RSM25 (Small ribosomal subunit protein mS23), Candida albicans [Q5AQ57]

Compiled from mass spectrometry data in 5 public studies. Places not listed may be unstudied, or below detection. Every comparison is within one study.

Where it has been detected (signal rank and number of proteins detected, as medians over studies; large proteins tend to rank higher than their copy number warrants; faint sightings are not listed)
- cultured cells  rank 900 of 3600 (3 studies, 850 to 1700)
- bone marrow-derived macrophages (Mus musculus with Candida albicans)  rank 3900 of 9300 (1 study)

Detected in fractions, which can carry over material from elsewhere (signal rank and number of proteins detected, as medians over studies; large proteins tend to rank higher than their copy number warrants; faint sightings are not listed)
- cultured cells, mitochondria  rank 310 of 2000 (1 study)

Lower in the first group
- Candida albicans SC5314 cells | Lee medium vs YNB minimal medium | 1.7x (n=4)